Title: PPCS – Phosphopantothenoylcysteine synthetase, Macaca fascicularis

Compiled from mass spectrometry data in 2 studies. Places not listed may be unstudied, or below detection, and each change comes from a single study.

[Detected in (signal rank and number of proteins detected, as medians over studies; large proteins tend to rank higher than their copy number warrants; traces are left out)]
- liver	no. 1500 of 4300 (1 study)
- spinal cord	no. 3000 of 5200 (1 study)
- cerebral cortex	no. 3400 of 5300 (1 study)